**Syne3 – Nesprin-3, Mus musculus**

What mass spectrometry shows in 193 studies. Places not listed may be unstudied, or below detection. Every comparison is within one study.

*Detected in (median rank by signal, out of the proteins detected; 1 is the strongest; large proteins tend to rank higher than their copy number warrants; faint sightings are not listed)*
* γδT17 cells — no. 130 of 6100 (1 study)
* cortical GFP-negative cells — no. 170 of 4700 (1 study)
* tenocytes — no. 210 of 6200 (1 study)
* MEF cells — no. 320 of 5100 (1 study)
* Th17 cells — no. 410 of 6000 (1 study)
* ovary — no. 560 of 7900 (1 study)
* fibroblasts — no. 760 of 7900 (1 study)
* cardiac outflow tract — no. 740 of 6200 (1 study)
* bone marrow inflammatory monocytes — no. 840 of 6700 (1 study)
* peritoneal mast cells — no. 960 of 4700 (1 study)
* ML-1 cells — no. 1300 of 7000 (1 study)
* LLC cells — no. 1200 of 5500 (1 study)
* cytotoxic T cells — no. 1400 of 6600 (5 studies, 1000 to 1800)
* AML cells — no. 1300 of 5600 (1 study)
* B cells — no. 1400 of 6000 (3 studies, 1400 to 2000)
* spleen B cells — no. 1400 of 5900 (2 studies, 1300 to 1600)
* T cells — no. 1500 of 6100 (3 studies, 1300 to 2400)
* heart infarct border zone — no. 1000 of 2900 (1 study)
* podocytes — no. 1700 of 7400 (1 study)
* E0771 cells — no. 1500 of 6000 (1 study)
* Th2 cells — no. 1700 of 7200 (2 studies, 1300 to 2000)
* thoracic aorta — no. 1800 of 7900 (1 study)
* natural killer cells — no. 1400 of 4600 (2 studies, 980 to 1700)
* aorta — no. 1400 of 4200 (2 studies, 510 to 2300)
* peritoneal exudate cells — no. 1500 of 4700 (1 study)
* bone marrow monocytes — no. 1400 of 4100 (1 study)
* lung neutrophils — no. 1500 of 4200 (1 study)
* activated B cells — no. 2100 of 7800 (2 studies, 1900 to 2300)
* mast cells — no. 2000 of 6600 (1 study)
* blood progenitor cells — no. 2200 of 8300 (1 study)
* preMegE bone marrow progenitors — no. 1600 of 4200 (1 study)
* blood myeloid cells — no. 2000 of 6000 (1 study)
* forearm bone — no. 2100 of 6400 (1 study)
* NIH-3T3 cells — no. 1900 of 5300 (6 studies, 1200 to 3600)
* femur — no. 2100 of 6200 (1 study)
* glomerular endothelial cells — no. 1700 of 4000 (1 study)
* pelvis — no. 2100 of 6100 (1 study)
* peritoneal macrophages — no. 2200 of 6800 (1 study)
* embryonic fibroblasts — no. 2200 of 6500 (12 studies, middle half 1600 to 2400)
* circle of Willis — no. 1700 of 4000 (1 study)
* naive CD4+ T cells — no. 1800 of 4200 (2 studies, 1300 to 2200)
* skeletal muscle — no. 2100 of 5900 (2 studies, 1400 to 2800)
* cortical cultures (Mus musculus with Human alphaherpesvirus 1) — no. 1800 of 4100 (1 study)
* muscle stem cells — no. 2100 of 5900 (2 studies, 1900 to 2400)
* calvaria — no. 1900 of 4600 (1 study)
* Ba/F3 cells — no. 2000 of 4900 (1 study)
* muscle-tendon junction — no. 1700 of 3400 (1 study)
* lymph node T cells — no. 2500 of 7000 (1 study)
* Hoxb8-FL cells — no. 1500 of 2600 (1 study)
* osteoclasts — no. 1800 of 3400 (1 study)
* MH22a cells — no. 2400 of 6300 (1 study)
* T-cell blasts — no. 2000 of 4100 (1 study)
* muscle satellite cells — no. 1600 of 2700 (1 study)
* immortalized macrophages — no. 2200 of 4900 (1 study)
* blood basophils — no. 1900 of 3700 (1 study)
* macrophages — no. 2300 of 5500 (2 studies, 2100 to 2500)
* RAW264.7 cells — no. 2300 of 5300 (3 studies, 2000 to 3100)
* CD8+ T cells — no. 2600 of 6700 (12 studies, middle half 2100 to 3400)
* glomeruli — no. 3200 of 9700 (1 study)
* bone marrow pro/pre-B cells — no. 2100 of 4200 (1 study)
* leukemia stem cells — no. 2500 of 6100 (2 studies)
* spinal cord macrophages — no. 3000 of 8400 (1 study)
* bone marrow-derived macrophages — no. 2600 of 6200 (8 studies, middle half 1800 to 3200)
* epididymal white adipose tissue — no. 2700 of 6700 (2 studies, 1700 to 3700)
* CD4+ T cells — no. 2800 of 7100 (6 studies, 1500 to 3500)
* paw skin — no. 2800 of 6900 (2 studies, 2400 to 3200)
* cortical cultures — no. 2300 of 4200 (1 study)
* marginal zone B cells — no. 2500 of 4900 (1 study)
* splenic marginal zone B cells — no. 2500 of 4900 (1 study)
* C2C12 cells — no. 2800 of 6100 (2 studies, 2300 to 3200)
* primary myoblasts — no. 2500 of 5000 (2 studies, 1300 to 3700)
* bone marrow neutrophils — no. 2300 of 4100 (2 studies, 1800 to 2800)
* preosteoclasts — no. 2700 of 5600 (1 study)
* C2C12 myotubes — no. 2200 of 3800 (3 studies, 240 to 2500)
* activated CD4+ T cells — no. 2500 of 4600 (2 studies, 2400 to 2500)
* induced regulatory T cells — no. 2200 of 3800 (1 study)
* skin fibroblasts — no. 2700 of 5400 (1 study)
* brown adipose tissue — no. 3100 of 7000 (2 studies, 1300 to 4900)
* CLU177 cells — no. 2400 of 4100 (1 study)
* hematopoietic progenitor cells — no. 3100 of 6600 (1 study)
* preCFU-E bone marrow progenitors — no. 2500 of 4400 (1 study)
* bEnd.3 cells — no. 2900 of 5600 (1 study)
* testis — no. 3300 of 7200 (5 studies, 2800 to 5500)
* thymus — no. 3500 of 7900 (2 studies, 3300 to 3600)
* MutuDC cells — no. 3100 of 6400 (1 study)
* bone marrow — no. 3500 of 7600 (2 studies, 3100 to 3800)
* tendon — no. 2400 of 3600 (1 study)
* J774A.1 cells — no. 3200 of 5900 (1 study)
* sciatic nerve — no. 3400 of 7000 (3 studies, 1400 to 4100)
* lung fibroblasts — no. 3500 of 7100 (1 study)
* liver-recruited macrophages — no. 2900 of 4600 (1 study)
* subcutaneous adipose tissue — no. 4100 of 8700 (1 study)
* BV-2 cells — no. 3500 of 6200 (3 studies, 2600 to 4800)
* BMA3.1A7 cells — no. 3300 of 5500 (1 study)
* visceral adipose tissue — no. 4200 of 8700 (1 study)
* skin — no. 3400 of 5400 (2 studies, 1700 to 5000)
* lung adenocarcinoma cells — no. 3400 of 5500 (1 study)
* colon epithelial cells — no. 3900 of 7300 (2 studies, 3300 to 4500)
* kidney tubules — no. 3700 of 6600 (1 study)
* blastocyst — no. 3300 of 5200 (2 studies, 2700 to 3900)
* Hoxb8 progenitor cells — no. 3300 of 4800 (1 study)
* glomerulus — no. 4100 of 7200 (2 studies, 3500 to 4700)
* dorsal root ganglion — no. 4600 of 8800 (2 studies, 3900 to 5200)
* colon — no. 4400 of 8200 (2 studies)
* spleen — no. 4500 of 7800 (8 studies, middle half 3500 to 4800)
* Neuro-2a cells — no. 4400 of 7200 (2 studies)
* kidney glomerulus — no. 4900 of 8800 (1 study)
* adipose tissue — no. 4300 of 6500 (1 study)
* retina — no. 4500 of 7300 (1 study)
* lung — no. 4500 of 7000 (3 studies, 2300 to 6100)
* gonadal white adipocytes — no. 4800 of 7600 (1 study)
* pancreas — no. 5100 of 7900 (1 study)
* IMG microglial cells — no. 5400 of 8300 (1 study)
* kidney — no. 6100 of 9400 (2 studies, 5100 to 7200)

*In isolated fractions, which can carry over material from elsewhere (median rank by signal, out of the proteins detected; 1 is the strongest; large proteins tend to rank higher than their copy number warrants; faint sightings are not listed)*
* bone marrow, membranes — no. 1200 of 8500 (1 study)
* gonadal white adipocytes, culture medium — no. 1200 of 6900 (1 study)
* C2C12 cells, nucleus — no. 1300 of 5800 (1 study)

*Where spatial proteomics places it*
* nucleus — RAW264.7 cells

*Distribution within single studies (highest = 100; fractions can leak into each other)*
* glomerular endothelial cells 100, podocytes 24
* paw skin 100, sciatic nerve 64, dorsal root ganglion 31
* fractions of neural stem cells: cytosol 100, whole 46

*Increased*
* rapamycin vs no rapamycin, both with anti-IgM + anti-CD40 + IL-4 — primary B cells from mouse lymph nodes, activated in culture — 2-fold (n=3)
* wild-type C. rodentium-attached cells (6 dpi) vs uninfected — EpCAM+ colonic epithelial cells sorted from distal colon of C57BL/6 mice — 1.6-fold (n=3)
* CRM12 C. rodentium-attached cells (6 dpi) vs uninfected — EpCAM+ colonic epithelial cells sorted from distal colon of C57BL/6 mice — 1.4-fold (n=3)
* C. rodentium-attached vs non-attached cells, wild-type infection at 6 dpi — EpCAM+ colonic epithelial cells sorted from distal colon of C57BL/6 mice — 2.1-fold (n=3)
* C. rodentium-attached vs non-attached cells, CRM12 infection at 6 dpi — EpCAM+ colonic epithelial cells sorted from distal colon of C57BL/6 mice — 1.7-fold (n=3)
* NPLC0393 vs no NPLC0393, both with CCl4 — liver of male C57BL/6 mice — 1.4-fold (n=3)
* Cmtr1 conditional knockout vs control — FACS-sorted naive CD4 T cells from mouse lymph nodes — 1.5-fold (n=3)
* high-fat diet vs control diet — visceral white adipose tissue of adult male C57BL/6 mice — 6.7-fold (n=6)

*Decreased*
* LPS + IL-4 stimulation vs naive — primary B cells from mouse lymph nodes, activated in culture — 2.9-fold (n=3)
* activated vs naive — primary B cells from mouse lymph nodes — 2.6-fold (n=3)
* LPS and IL-4 (24 h) vs naive — CD19+ B cells sorted from lymph nodes of adult C57BL/6 mice — 1.6-fold (n=3)
* anti-CD40 (40 h) vs naive — B cells purified from lymph nodes of adult C57BL/6 mice — 1.6-fold (n=3)
* anti-CD40 + IL-4 (40 h) vs naive — B cells purified from lymph nodes of adult C57BL/6 mice — 3-fold (n=3)
* anti-IgM (40 h) vs naive — B cells purified from lymph nodes of adult C57BL/6 mice — 2.7-fold (n=3)
* anti-IgM + anti-CD40 (40 h) vs naive — B cells purified from lymph nodes of adult C57BL/6 mice — 3.4-fold (n=3); this study has 2 more such comparisons
* FOXO inhibitor vs none, both under mTOR inhibitor for 5 days — single pre-implantation mouse embryos — 5.4-fold (n=4)
* Compound 27 Elovl1 inhibitor (7 days) vs vehicle — membrane fraction of bone marrow cells from INR leukemic mice co-cultured with bone marrow endothelial cells — 2-fold (n=3)
* DSS colitis day 80 vs healthy — decellularized extracellular matrix of colon from mice — 1.9-fold (n=5)
* day 3 vs day 0 of reprogramming, CYLD-deficient — mouse embryonic fibroblasts and early iPSC colonies during reprogramming with Yamanaka factors — 1.7-fold (n=3)
* LPS (24 h) vs untreated, in Kdm5b knockout cells — immortalized adult-derived mouse microglial (IMG) cells — 1.6-fold (n=3)
* wild-type Citrobacter rodentium infection vs uninfected — intestinal epithelial cells isolated from the colon of mice — 1.4-fold (n=2)
* IL-4 vs untreated — cultured primary mouse mast cells — 1.8-fold (n=4)
* IgE and IL-4 vs untreated — cultured primary mouse mast cells — 2.5-fold (n=4)
* IL-4 and IL-33 vs untreated — cultured primary mouse mast cells — 1.8-fold (n=4)
* IgE, IL-4 and IL-33 vs untreated — cultured primary mouse mast cells — 2-fold (n=4)
* osmotic stress (sucrose 450 mosm/L, 24 h) vs control medium, both mock transfected — mouse embryonic fibroblast (MEF) cells — 1.5-fold (n=5)
* Ndufs4 knockout vs non-targeting control — allograft tumors of mouse melanoma cells grown in C57BL/6 mice — 1.5-fold (n=4)
* 4F mini-oocytes (day 21) vs in vivo fully grown oocytes — oocyte-like cells (mini-oocytes) induced in culture from mouse embryonic stem cells vs fully grown oocytes collected from ovaries of mice — 2-fold (n=3)
* valinomycin with oleic acid vs valinomycin alone — mouse NIH-3T3 fibroblasts — 5.3-fold (n=3)
* IFN-γ activation vs resting — phagosomes isolated from RAW264.7 mouse macrophages — 2.2-fold (n=3)

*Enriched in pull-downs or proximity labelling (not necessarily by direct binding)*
* FZD4-BioID pull-down vs GFP-BioID pull-down — streptavidin pull-downs of V5-FZD4-BioID from mouse bEnd.3 brain endothelial cells vs streptavidin pull-downs of GFP-BioID from mouse bEnd.3 brain endothelial cells — 2.8-fold (n=2)
* HDAC1-FLAG pull-down vs control pull-down — anti-FLAG pull-downs from mouse embryonic fibroblasts — 2.8-fold (n=4)
* EdU pulse-chase (2 h) vs DMSO control with 2 h chase — streptavidin pull-downs of EdU-labelled DNA-bound proteins from murine polyomavirus-infected C57 mouse embryonic fibroblasts — 8.7-fold (n=5)
* hydroxylamine-treated vs no-hydroxylamine control, untreated cells — acyl-biotin exchange pull-downs from immortalized mouse bone marrow-derived macrophages — quantified only in untreated HA+ (n=3)
* hydroxylamine-treated vs no-hydroxylamine control, LPS-stimulated cells — acyl-biotin exchange pull-downs from immortalized mouse bone marrow-derived macrophages — quantified only in LPS HA+ (n=3)

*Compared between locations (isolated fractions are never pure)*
* sorted mast cells vs total peritoneal exudate cells — Mus musculus — 2-fold higher (n=6)
* pDC vs cDC1 — Mus musculus — 2.9-fold higher (n=4)
* podocytes vs endothelial cells — Mus musculus — 4-fold lower (n=5)
* preCFU-E vs preMegE, both wild type — Mus musculus — 2.3-fold lower (n=3)
* exosomes vs parental cell lysate — Mus musculus T-cell blasts — 4.9-fold lower (n=3)
* CD8+ vs CD4+ T-cell blast lysate — Mus musculus T-cell blasts — 1.9-fold lower (n=3)
* tendon vs central muscle — soleus muscle of mice, dissected into parts — 2-fold lower (n=4)

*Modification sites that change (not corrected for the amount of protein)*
* S634 phosphorylation (Q4FZC9): HBSS starvation (1 h) vs fed DMEM, in ULK1-re-expressing cells — ULK1/ULK2 double knockout mouse embryonic fibroblasts — 2-fold lower (n=5)
* S897 phosphorylation (Q4FZC9): human ULK1 re-expression vs vector control, both starved in HBSS — ULK1/ULK2 double knockout mouse embryonic fibroblasts — 10-fold higher (n=5)